# Sus scrofa GFM2, Ribosome-releasing factor 2, mitochondrial

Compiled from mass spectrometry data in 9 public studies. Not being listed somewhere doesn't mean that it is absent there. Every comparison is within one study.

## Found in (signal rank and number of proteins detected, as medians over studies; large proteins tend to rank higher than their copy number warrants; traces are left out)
pituitary gland [no. 680 of 6400 (1 study)]
oocytes [no. 580 of 1700 (1 study)]
kidney [no. 1100 of 3300 (1 study)]
anterior pituitary cells [no. 1500 of 6400 (1 study)]
left atrium [no. 1400 of 5200 (1 study)]
left ventricle [no. 1500 of 5000 (1 study)]
right ventricle [no. 1500 of 5000 (1 study)]
right atrium [no. 1600 of 5200 (1 study)]
duodenum [no. 2000 of 3500 (1 study)]
granulosa cells [no. 2000 of 3100 (1 study)]
ileum [no. 2100 of 3300 (1 study)]
pancreas [no. 3100 of 6000 (1 study)]
liver [no. 3700 of 5600 (1 study)]